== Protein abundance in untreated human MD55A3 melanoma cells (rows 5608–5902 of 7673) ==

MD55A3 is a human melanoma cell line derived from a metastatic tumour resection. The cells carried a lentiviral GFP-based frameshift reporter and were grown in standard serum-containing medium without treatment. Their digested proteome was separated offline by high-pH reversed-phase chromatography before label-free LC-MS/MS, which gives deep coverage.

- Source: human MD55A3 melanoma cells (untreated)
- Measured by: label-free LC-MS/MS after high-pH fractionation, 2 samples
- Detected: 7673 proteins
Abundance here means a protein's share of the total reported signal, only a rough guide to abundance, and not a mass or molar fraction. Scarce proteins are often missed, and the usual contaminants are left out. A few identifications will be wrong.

G patch domain and ankyrin repeat-containing protein 1 (GPANK1) [O95872]: 2.9 ppm; Transcription initiation protein SPT3 homolog (SUPT3H) [O75486]: 2.9 ppm; COP9 signalosome complex subunit 7b (COPS7B) [Q9H9Q2]: 2.9 ppm; LysM and putative peptidoglycan-binding domain-containing protein 1 (LYSMD1) [Q96S90]: 2.9 ppm; FK506-binding protein-like (FKBPL) [Q9UIM3]: 2.9 ppm; WD and tetratricopeptide repeats protein 1 (WDTC1) [Q8N5D0]: 2.9 ppm; Adenosylhomocysteinase 3 (AHCYL2) [Q96HN2]: 2.9 ppm; Male-enhanced antigen 1 (MEA1) [Q16626]: 2.9 ppm; DNA repair protein RAD52 homolog (RAD52) [P43351]: 2.9 ppm; Polyphosphoinositide phosphatase (FIG4) [Q92562]: 2.9 ppm; Nuclear factor 1 B-type (NFIB) [O00712]: 2.9 ppm; Serine/threonine-protein kinase 11-interacting protein (STK11IP) [Q8N1F8]: 2.9 ppm; CDC42 small effector protein 2 (CDC42SE2) [Q9NRR3]: 2.9 ppm; Transcription termination factor 3, mitochondrial (MTERF3) [E5RIY4]: 2.9 ppm.
6-phosphofructo-2-kinase/fructose-2,6-bisphosphatase 4 (PFKFB4) [Q16877]: 2.9 ppm; Centrosomal protein 43 (CEP43) [O95684]: 2.9 ppm; TIMELESS-interacting protein (TIPIN) [Q9BVW5]: 2.9 ppm; Zinc finger HIT domain-containing protein 1 (ZNHIT1) [O43257]: 2.9 ppm; Neuronal growth regulator 1 (NEGR1) [Q7Z3B1]: 2.9 ppm; Cyclin-dependent kinase 16 (CDK16) [Q00536]: 2.9 ppm; Trafficking protein particle complex subunit 13 (TRAPPC13) [A5PLN9]: 2.9 ppm; Nuclear receptor subfamily 2 group F member 6 (NR2F6) [P10588]: 2.9 ppm; E3 ubiquitin-protein ligase makorin-1 (MKRN1) [Q9UHC7]: 2.9 ppm; Probable arginine--tRNA ligase, mitochondrial (RARS2) [Q5T160]: 2.9 ppm; Sterol O-acyltransferase 1 (SOAT1) [P35610]: 2.9 ppm; Mediator of RNA polymerase II transcription subunit 23 (MED23) [Q9ULK4]: 2.9 ppm; Aprataxin (APTX) [Q7Z2E3]: 2.9 ppm; Neuropilin-2 (NRP2) [O60462]: 2.9 ppm.
Mitochondrial potassium channel ATP-binding subunit (ABCB8) [Q9NUT2]: 2.9 ppm; G-protein-signaling modulator 2 (GPSM2) [P81274]: 2.9 ppm; Amyloid beta precursor protein binding family B member 1 (APBB1) [O00213]: 2.9 ppm; Ras-related GTP-binding protein A (RRAGA) [Q7L523]: 2.9 ppm; Ubiquinone biosynthesis O-methyltransferase, mitochondrial (COQ3) [Q9NZJ6]: 2.9 ppm; Histone-lysine N-methyltransferase SETD1B (SETD1B) [Q9UPS6]: 2.9 ppm; Mitochondrial ubiquitin ligase activator of NFKB 1 (MUL1) [Q969V5]: 2.9 ppm; Transmembrane protein 237 (TMEM237) [Q96Q45]: 2.9 ppm; Coiled-coil domain-containing protein 106 (CCDC106) [Q9BWC9]: 2.9 ppm; Peptide chain release factor 1-like, mitochondrial (MTRF1L) [Q9UGC7]: 2.9 ppm; Guanine nucleotide-binding protein subunit alpha-12 (GNA12) [Q03113]: 2.8 ppm; Glycolipid transfer protein (GLTP) [Q9NZD2]: 2.8 ppm; Protein spire homolog 1 (SPIRE1) [Q08AE8]: 2.8 ppm; Kelch-like protein 9 (KLHL9) [Q9P2J3]: 2.8 ppm.
5-taurinomethyluridine-[tRNA] synthase subunit GTPB3, mitochondrial (GTPBP3) [Q969Y2]: 2.8 ppm; Ankyrin repeat and SAM domain-containing protein 3 (ANKS3) [Q6ZW76]: 2.8 ppm; General transcription factor IIH subunit 5 (GTF2H5) [Q6ZYL4]: 2.8 ppm; Protein jagunal homolog 1 (JAGN1) [Q8N5M9]: 2.8 ppm; Bromodomain and PHD finger-containing protein 3 (BRPF3) [Q9ULD4]: 2.8 ppm; E3 ubiquitin-protein ligase SH3RF1 (SH3RF1) [Q7Z6J0]: 2.8 ppm; Thioredoxin-interacting protein (TXNIP) [Q9H3M7]: 2.8 ppm; DDB1- and CUL4-associated factor 10 (DCAF10) [Q5QP82]: 2.8 ppm; Protein TMED8 (TMED8) [Q6PL24]: 2.8 ppm; Calmodulin-lysine N-methyltransferase (CAMKMT) [Q7Z624]: 2.8 ppm; TELO2-interacting protein 1 homolog (TTI1) [O43156]: 2.8 ppm; Ras-related protein Rab-32 (RAB32) [Q13637]: 2.8 ppm; Tetratricopeptide repeat protein 8 (TTC8) [Q8TAM2]: 2.8 ppm; Myotubularin (MTM1) [Q13496]: 2.8 ppm.
Cyclin-L2 (CCNL2) [Q96S94]: 2.8 ppm; Ufm1-specific protease 2 (UFSP2) [Q9NUQ7]: 2.8 ppm; Trafficking protein particle complex subunit 5 (TRAPPC5) [Q8IUR0]: 2.8 ppm; Zinc finger protein 212 (ZNF212) [Q9UDV6]: 2.8 ppm; Endonuclease 8-like 3 (NEIL3) [Q8TAT5]: 2.8 ppm; Eukaryotic translation initiation factor 4E transporter (EIF4ENIF1) [Q9NRA8]: 2.8 ppm; Neuron navigator 3 (NAV3) [Q8IVL0]: 2.8 ppm; Integrator complex assembly factor WDR73 (WDR73) [Q6P4I2]: 2.8 ppm; Zinc finger protein 324A (ZNF324) [O75467]: 2.8 ppm; Retinoblastoma-like protein 1 (RBL1) [P28749]: 2.8 ppm; Cystatin-C (CST3) [P01034]: 2.8 ppm; Cytohesin-1 (CYTH1) [Q15438]: 2.8 ppm; E3 ubiquitin-protein ligase RNF213 (RNF213) [Q63HN8]: 2.8 ppm; Pre-mRNA-splicing factor CWC25 homolog (CWC25) [Q9NXE8]: 2.8 ppm.
Coiled-coil domain-containing protein R3HCC1L (R3HCC1L) [Q7Z5L2]: 2.8 ppm; tRNA:m(4)X modification enzyme TRM13 homolog (TRMT13) [Q9NUP7]: 2.8 ppm; Coiled-coil domain-containing protein 117 (CCDC117) [Q8IWD4]: 2.8 ppm; Fatty acyl-CoA reductase 1 (FAR1) [Q8WVX9]: 2.8 ppm; Origin recognition complex subunit 3 (ORC3) [Q9UBD5]: 2.8 ppm; Protein UXT (UXT) [Q9UBK9]: 2.8 ppm; Myb/SANT-like DNA-binding domain-containing protein 2 (MSANTD2) [Q6P1R3]: 2.8 ppm; Plexin-A3 (PLXNA3) [P51805]: 2.8 ppm; Phosphatidylinositol 4,5-bisphosphate 3-kinase catalytic subunit alpha isoform (PIK3CA) [P42336]: 2.8 ppm; Low-density lipoprotein receptor-related protein 6 (LRP6) [O75581]: 2.8 ppm; Galectin-related protein (LGALSL) [Q3ZCW2]: 2.8 ppm; Protein mono-ADP-ribosyltransferase PARP9 (PARP9) [Q8IXQ6]: 2.7 ppm; Arginase-2, mitochondrial (ARG2) [P78540]: 2.7 ppm; E3 ubiquitin-protein ligase COP1 (COP1) [Q8NHY2]: 2.7 ppm.
WD repeat and coiled-coil-containing protein (WDCP) [Q9H6R7]: 2.7 ppm; Cysteine-rich motor neuron 1 protein (CRIM1) [Q9NZV1]: 2.7 ppm; ATP synthase mitochondrial F1 complex assembly factor 1 (ATPAF1) [Q5TC12]: 2.7 ppm; Dystrobrevin beta (DTNB) [O60941]: 2.7 ppm; Cellular retinoic acid-binding protein 2 (CRABP2) [P29373]: 2.7 ppm; Leucine-rich melanocyte differentiation-associated protein (LRMDA) [Q9H2I8]: 2.7 ppm; Receptor for retinol uptake STRA6 (STRA6) [Q9BX79]: 2.7 ppm; Transcription elongation factor A N-terminal and central domain-containing protein 2 (TCEANC2) [Q96MN5]: 2.7 ppm; Rhotekin (RTKN) [Q9BST9]: 2.7 ppm; E3 ubiquitin-protein ligase TRAF7 (TRAF7) [Q6Q0C0]: 2.7 ppm; CCR4-NOT transcription complex subunit 8 (CNOT8) [Q9UFF9]: 2.7 ppm; Nuclear respiratory factor 1 (NRF1) [Q16656]: 2.7 ppm; Serine/Arginine-related protein 53 (RSRC1) [Q96IZ7]: 2.7 ppm; Queuosine-tRNA galactosyltransferase (B3GNTL1) [Q67FW5]: 2.7 ppm.
Protein ARV1 (ARV1) [Q9H2C2]: 2.7 ppm; Transcription initiation factor TFIID subunit 12 (TAF12) [Q16514]: 2.7 ppm; Syntaxin-8 (STX8) [Q9UNK0]: 2.7 ppm; PR domain zinc finger protein 15 (PRDM15) [P57071]: 2.7 ppm; Zinc finger protein Rlf (RLF) [Q13129]: 2.7 ppm; CXXC-type zinc finger protein 5 (CXXC5) [Q7LFL8]: 2.7 ppm; Ubiquitin carboxyl-terminal hydrolase BAP1 (BAP1) [Q92560]: 2.7 ppm; Serine/threonine-protein kinase Nek1 (NEK1) [Q96PY6]: 2.7 ppm; Eukaryotic translation initiation factor 2-alpha kinase 1 (EIF2AK1) [Q9BQI3]: 2.7 ppm; UPF0500 protein C1orf216 (C1orf216) [Q8TAB5]: 2.7 ppm; Little elongation complex subunit 2 (ICE2) [Q659A1]: 2.7 ppm; Ganglioside-induced differentiation-associated protein 1 (GDAP1) [Q8TB36]: 2.7 ppm; Nuclear receptor subfamily 4immunitygroup A member 1 (NR4A1) [P22736]: 2.7 ppm; DNL-type zinc finger protein (DNLZ) [Q5SXM8]: 2.7 ppm.
Tudor domain-containing protein 7 (TDRD7) [Q8NHU6]: 2.7 ppm; TBC1 domain family member 22A (TBC1D22A) [Q8WUA7]: 2.7 ppm; Glutamine-dependent NAD(+) synthetase (NADSYN1) [Q6IA69]: 2.7 ppm; Zinc finger and BTB domain-containing protein 48 (ZBTB48) [P10074]: 2.7 ppm; Small integral membrane protein 13 (SMIM13) [P0DJ93]: 2.7 ppm; Zinc finger protein 526 (ZNF526) [Q8TF50]: 2.7 ppm; R3H domain-containing protein 2 (R3HDM2) [Q9Y2K5]: 2.7 ppm; Palmitoyl-protein thioesterase ABHD10, mitochondrial (ABHD10) [Q9NUJ1]: 2.7 ppm; Pleckstrin homology domain-containing family G member 2 (PLEKHG2) [Q9H7P9]: 2.6 ppm; Glucosamine 6-phosphate N-acetyltransferase (GNPNAT1) [Q96EK6]: 2.6 ppm; U8 snoRNA-decapping enzyme (NUDT16) [Q96DE0]: 2.6 ppm; Serine/threonine-protein kinase Nek2 (NEK2) [P51955]: 2.6 ppm; DnaJ homolog subfamily B member 2 (DNAJB2) [P25686]: 2.6 ppm; Galactosylgalactosylxylosylprotein 3-beta-glucuronosyltransferase 3 (B3GAT3) [O94766]: 2.6 ppm.
Membrane-bound acylglycerophosphatidylinositol O-acyltransferase MBOAT7 (MBOAT7) [Q96N66]: 2.6 ppm; Ataxin-1 (ATXN1) [P54253]: 2.6 ppm; Cell division cycle-associated protein 2 (CDCA2) [Q69YH5]: 2.6 ppm; Proline/serine-rich coiled-coil protein 1 (PSRC1) [Q6PGN9]: 2.6 ppm; A-kinase anchor protein 10, mitochondrial (AKAP10) [O43572]: 2.6 ppm; Phytanoyl-CoA dioxygenase, peroxisomal (PHYH) [O14832]: 2.6 ppm; Zinc finger protein 740 (ZNF740) [Q8NDX6]: 2.6 ppm; F-box DNA helicase 1 (FBH1) [Q8NFZ0]: 2.6 ppm; Lysosomal acid glucosylceramidase (GBA1) [P04062]: 2.6 ppm; Nucleoporin Nup37 (NUP37) [Q8NFH4]: 2.6 ppm; Methenyltetrahydrofolate synthase domain-containing protein (MTHFSD) [Q2M296]: 2.6 ppm; Mitochondrial ribosome-associated GTPase 2 (MTG2) [Q9H4K7]: 2.6 ppm; Zinc-regulated GTPase metalloprotein activator 1A (ZNG1A/ZNG1B/ZNG1F/…) [Q9BRT8]: 2.6 ppm; LIM domain-containing protein ajuba (AJUBA) [Q96IF1]: 2.6 ppm.
Ferredoxin-2, mitochondrial (FDX2) [Q6P4F2]: 2.6 ppm; Ankyrin repeat and SOCS box protein 6 (ASB6) [Q9NWX5]: 2.6 ppm; Guanine nucleotide exchange factor VAV2 (VAV2) [P52735]: 2.6 ppm; Nucleolar pre-ribosomal-associated protein 1 (URB1) [O60287]: 2.6 ppm; tRNA N(3)-cytidine methyltransferase METTL2A (METTL2A) [Q96IZ6]: 2.6 ppm; Tetratricopeptide repeat protein 38 (TTC38) [Q5R3I4]: 2.6 ppm; Putative RNA polymerase II subunit B1 CTD phosphatase RPAP2 (RPAP2) [Q8IXW5]: 2.6 ppm; Transmembrane 9 superfamily member 4 (TM9SF4) [Q92544]: 2.6 ppm; Uncharacterized protein CXorf38 (CXorf38) [Q8TB03]: 2.6 ppm; tRNA-splicing endonuclease subunit Sen54 (TSEN54) [Q7Z6J9]: 2.6 ppm; Glypican-1 (GPC1) [P35052]: 2.6 ppm; Kelch-like protein 21 (KLHL21) [Q9UJP4]: 2.6 ppm; 5-taurinomethyluridine-[tRNA] synthase subunit MTO1, mitochondrial (MTO1) [Q9Y2Z2]: 2.6 ppm; AT-rich interactive domain-containing protein 3A (ARID3A) [Q99856]: 2.6 ppm.
Peptide-N(4)-(N-acetyl-beta-glucosaminyl)asparagine amidase (NGLY1) [Q96IV0]: 2.6 ppm; Golgin subfamily A member 7 (GOLGA7) [Q7Z5G4]: 2.6 ppm; Protein RER1 (RER1) [O15258]: 2.6 ppm; Protein furry homolog-like (FRYL) [O94915]: 2.6 ppm; Putative ATP-dependent DNA helicase DDX11-like protein 8 (DDX11L8/DDX11/DDX12P) [A8MPP1]: 2.6 ppm; Forkhead box protein O3 (FOXO3) [O43524]: 2.6 ppm; Protein kinase domain-containing protein (A0A1B0GUL7): 2.6 ppm; Serine/threonine-protein kinase tousled-like 1 (TLK1) [Q9UKI8]: 2.6 ppm; Protein FMC1 homolog (FMC1) [Q96HJ9]: 2.6 ppm; DENN domain-containing protein 4B (DENND4B) [O75064]: 2.6 ppm; Centromere protein U (CENPU) [Q71F23]: 2.6 ppm; Chromodomain-helicase-DNA-binding protein 6 (CHD6) [Q8TD26]: 2.6 ppm; Protein FAM133B (FAM133B/FAM133A) [Q5BKY9]: 2.6 ppm; snRNA-activating protein complex subunit 5 (SNAPC5) [O75971]: 2.6 ppm.
FAS-associated death domain protein (FADD) [Q13158]: 2.6 ppm; Adenylyl cyclase-associated protein 2 (CAP2) [P40123]: 2.6 ppm; E3 ubiquitin-protein ligase listerin (LTN1) [O94822]: 2.6 ppm; Protein phosphatase 1E (PPM1E) [Q8WY54]: 2.6 ppm; Centrosomal protein 20 (CEP20) [Q96NB1]: 2.6 ppm; E3 ubiquitin-protein ligase ARIH2 (ARIH2) [O95376]: 2.6 ppm; Beta-parvin (PARVB) [Q9HBI1]: 2.6 ppm; TBC1 domain family member 2B (TBC1D2B) [Q9UPU7]: 2.6 ppm; Armadillo repeat-containing X-linked protein 1 (ARMCX1) [Q9P291]: 2.6 ppm; Sterol regulatory element-binding protein 2 (SREBF2) [Q12772]: 2.6 ppm; Cohesin subunit SA-1 (STAG1) [Q8WVM7]: 2.6 ppm; Hydroxyacylglutathione hydrolase-like protein (HAGHL) [B4DED4]: 2.6 ppm; AP-4 complex accessory subunit Tepsin (TEPSIN) [Q96N21]: 2.6 ppm; Lanosterol 14-alpha demethylase (CYP51A1) [Q16850]: 2.6 ppm.
Nuclear body protein SP140-like protein (SP140L) [Q9H930]: 2.5 ppm; Dynein regulatory complex subunit 4 (GAS8) [O95995]: 2.5 ppm; Very-long-chain (3R)-3-hydroxyacyl-CoA dehydratase 3 (HACD3) [Q9P035]: 2.5 ppm; Pleckstrin homology domain-containing family M member 2 (PLEKHM2) [Q8IWE5]: 2.5 ppm; Trafficking protein particle complex subunit 12 (TRAPPC12) [Q8WVT3]: 2.5 ppm; Protein phosphatase 1D (PPM1D) [O15297]: 2.5 ppm; Rabenosyn-5 (RBSN) [Q9H1K0]: 2.5 ppm; Syntaxin-2 (STX2) [P32856]: 2.5 ppm; Arf-GAP with GTPase, ANK repeat and PH domain-containing protein 1 (AGAP1) [Q9UPQ3]: 2.5 ppm; MAP kinase-activated protein kinase 5 (MAPKAPK5) [Q8IW41]: 2.5 ppm; Neuronal PAS domain-containing protein 2 (NPAS2) [Q99743]: 2.5 ppm; Protein FAM168A (FAM168A) [Q92567]: 2.5 ppm; Periodic tryptophan protein 2 homolog (PWP2) [Q15269]: 2.5 ppm; Transport and Golgi organization protein 6 homolog (TANGO6) [Q9C0B7]: 2.5 ppm.
Inositol polyphosphate 5-phosphatase OCRL (OCRL) [Q01968]: 2.5 ppm; Guanine nucleotide-binding protein G(i) subunit alpha-1 (GNAI1) [P63096]: 2.5 ppm; Bcl-2 homologous antagonist/killer (BAK1) [Q16611]: 2.5 ppm; Signal-induced proliferation-associated 1-like protein 3 (SIPA1L3) [O60292]: 2.5 ppm; Actin maturation protease (ACTMAP) [Q5BKX5]: 2.5 ppm; Sentrin-specific protease 2 (SENP2) [Q9HC62]: 2.5 ppm; Death domain-containing protein CRADD (CRADD) [P78560]: 2.5 ppm; Tyrosine-protein kinase Fer (FER) [P16591]: 2.5 ppm; BAH and coiled-coil domain-containing protein 1 (BAHCC1) [Q9P281]: 2.5 ppm; Integrator complex subunit 8 (INTS8) [Q75QN2]: 2.5 ppm; Aspartate beta-hydroxylase domain-containing protein 1 (ASPHD1) [Q5U4P2]: 2.5 ppm; Peroxisomal membrane protein PEX13 (PEX13) [Q92968]: 2.5 ppm; Type-1 angiotensin II receptor-associated protein (AGTRAP) [Q6RW13]: 2.5 ppm; Phosphatidylinositol-3,5-bisphosphate 3-phosphatase MTMR2 (MTMR2) [Q13614]: 2.5 ppm.
Integrator complex subunit 9 (INTS9) [Q9NV88]: 2.5 ppm; Peptide chain release factor 1, mitochondrial (MTRF1) [O75570]: 2.5 ppm; Poly [ADP-ribose] polymerase 2 (PARP2) [Q9UGN5]: 2.5 ppm; Protein S100-A2 (S100A2) [P29034]: 2.5 ppm; U4/U6.U5 small nuclear ribonucleoprotein 27 kDa protein (SNRNP27) [Q8WVK2]: 2.5 ppm; SEC14-like protein 1 (SEC14L1) [Q92503]: 2.5 ppm; DNA-directed RNA polymerase III subunit RPC7 (POLR3G) [O15318]: 2.5 ppm; SKA complex subunit 1 (SKA1) [Q96BD8]: 2.5 ppm; BRI3-binding protein (BRI3BP) [Q8WY22]: 2.5 ppm; E3 ubiquitin-protein ligase RNF10 (RNF10) [Q8N5U6]: 2.5 ppm; Bcl-2-like protein 1 (BCL2L1) [Q07817]: 2.5 ppm; SCAN domain-containing protein 1 (SCAND1) [P57086]: 2.5 ppm; Lys-63-specific deubiquitinase BRCC36 (BRCC3) [P46736]: 2.5 ppm; UV radiation resistance-associated gene protein (UVRAG) [Q9P2Y5]: 2.5 ppm.
Inositol monophosphatase 2 (IMPA2) [O14732]: 2.5 ppm; Syntaxin-10 (STX10) [O60499]: 2.5 ppm; RELT-like protein 1 (RELL1) [Q8IUW5]: 2.5 ppm; m-AAA protease-interacting protein 1, mitochondrial (MAIP1) [Q8WWC4]: 2.5 ppm; GDNF-inducible zinc finger protein 1 (GZF1) [Q9H116]: 2.5 ppm; Transcriptional adapter 2-beta (TADA2B) [Q86TJ2]: 2.5 ppm; Ataxin-7-like protein 3 (ATXN7L3) [Q14CW9]: 2.5 ppm; Rho GTPase-activating protein SYDE1 (SYDE1) [Q6ZW31]: 2.5 ppm; RING finger protein 11 (RNF11) [Q9Y3C5]: 2.5 ppm; Ankyrin repeat domain-containing protein 10 (ANKRD10) [Q9NXR5]: 2.5 ppm; Beclin-1 (BECN1) [Q14457]: 2.5 ppm; Ras association domain-containing protein 4 (RASSF4) [Q9H2L5]: 2.5 ppm; ADP-dependent glucokinase (ADPGK) [Q9BRR6]: 2.4 ppm; Protein phosphatase Slingshot homolog 2 (SSH2) [Q76I76]: 2.4 ppm.
Sushi domain-containing protein 2 (SUSD2) [Q9UGT4]: 2.4 ppm; Autophagy-related protein 13 (ATG13) [O75143]: 2.4 ppm; 1-acylglycerol-3-phosphate O-acyltransferase ABHD5 (ABHD5) [Q8WTS1]: 2.4 ppm; Acyl-CoA:lysophosphatidylglycerol acyltransferase 1 (LPGAT1) [Q92604]: 2.4 ppm; TBC1 domain family member 17 (TBC1D17) [Q9HA65]: 2.4 ppm; Nck-associated protein 5-like (NCKAP5L) [Q9HCH0]: 2.4 ppm; Uncharacterized protein NKAPD1 (NKAPD1) [Q6ZUT1]: 2.4 ppm; Phosphatase and actin regulator 1 (PHACTR1) [Q9C0D0]: 2.4 ppm; Centrosomal protein of 57 kDa (CEP57) [Q86XR8]: 2.4 ppm; Tyrosine-protein phosphatase non-receptor type 9 (PTPN9) [P43378]: 2.4 ppm; Beta-galactosidase (GLB1) [P16278]: 2.4 ppm; Large ribosomal subunit protein bL36m (MRPL36) [Q9P0J6]: 2.4 ppm; Testis-expressed protein 2 (TEX2) [Q8IWB9]: 2.4 ppm; Mdm2-binding protein (MTBP) [Q96DY7]: 2.4 ppm.
Histone deacetylase 2 (HDAC2) [Q92769]: 2.4 ppm; Pleckstrin homology domain-containing family G member 3 (PLEKHG3) [A1L390]: 2.4 ppm; Ras-related GTP-binding protein C (RRAGC) [Q9HB90]: 2.4 ppm; Anaphase-promoting complex subunit 2 (ANAPC2) [Q9UJX6]: 2.4 ppm; SERTA domain-containing protein 4 (SERTAD4) [Q9NUC0]: 2.4 ppm; Protein ARK2N (ARK2N) [Q96B23]: 2.4 ppm; Ubiquitin domain-containing protein 2 (UBTD2) [Q8WUN7]: 2.4 ppm; Pygopus homolog 2 (PYGO2) [Q9BRQ0]: 2.4 ppm; Dolichol-phosphate mannosyltransferase subunit 3 (DPM3) [Q9P2X0]: 2.4 ppm; Zinc finger and SCAN domain-containing protein 25 (ZSCAN25) [Q6NSZ9]: 2.4 ppm; Arpin (ARPIN) [Q7Z6K5]: 2.4 ppm; Chaperone Ric-8B (RIC8B) [Q9NVN3]: 2.4 ppm; Zinc finger protein SNAI2 (SNAI2) [O43623]: 2.4 ppm; FERM, ARHGEF and pleckstrin domain-containing protein 2 (FARP2) [O94887]: 2.4 ppm.
Protein Tob2 (TOB2) [Q14106]: 2.4 ppm; BTB/POZ domain-containing protein 19 (BTBD19) [C9JJ37]: 2.4 ppm; Mediator of RNA polymerase II transcription subunit 28 (MED28) [Q9H204]: 2.4 ppm; Serine/threonine-protein phosphatase 6 regulatory ankyrin repeat subunit B (ANKRD44) [Q8N8A2]: 2.4 ppm; Dehydrogenase/reductase SDR family member 11 (DHRS11) [Q6UWP2]: 2.4 ppm; CCN family member 2 (CCN2) [P29279]: 2.4 ppm; DNA-binding protein SATB2 (SATB2) [Q9UPW6]: 2.4 ppm; Centrobin (CNTROB) [Q8N137]: 2.4 ppm; Protein GPR107 (GPR107) [Q5VW38]: 2.4 ppm; Unconventional myosin-XIX (MYO19) [Q96H55]: 2.4 ppm; Peregrin (BRPF1) [P55201]: 2.3 ppm; Protein DPCD (DPCD) [Q9BVM2]: 2.3 ppm; FHF complex subunit HOOK-interacting protein 1B (FHIP1B) [Q8N612]: 2.3 ppm; Arylsulfatase A (ARSA) [P15289]: 2.3 ppm.
Ubiquitin domain-containing protein 1 (UBTD1) [Q9HAC8]: 2.3 ppm; Zinc finger MYND domain-containing protein 11 (ZMYND11) [Q15326]: 2.3 ppm; Intraflagellar transport protein 52 homolog (IFT52) [Q9Y366]: 2.3 ppm; TBC1 domain family member 1 (TBC1D1) [Q86TI0]: 2.3 ppm; Ras GTPase-activating protein 4 (RASA4/RASA4B) [O43374]: 2.3 ppm; Helicase ARIP4 (RAD54L2) [Q9Y4B4]: 2.3 ppm; Telomerase-binding protein EST1A (SMG6) [Q86US8]: 2.3 ppm; 2-methoxy-6-polyprenyl-1,4-benzoquinol methylase, mitochondrial (COQ5) [Q5HYK3]: 2.3 ppm; Inactive glycosyltransferase 25 family member 3 (CERCAM) [Q5T4B2]: 2.3 ppm; Bromodomain and WD repeat-containing protein 1 (BRWD1) [Q9NSI6]: 2.3 ppm; Matrix metalloproteinase-14 (MMP14) [P50281]: 2.3 ppm; Ras-related protein Rab-28 (RAB28) [P51157]: 2.3 ppm; HAUS augmin-like complex subunit 7 (HAUS7) [A6NDA1]: 2.3 ppm; Protein ECT2 (ECT2) [Q9H8V3]: 2.3 ppm.
E3 ubiquitin-protein ligase MGRN1 (MGRN1) [O60291]: 2.3 ppm.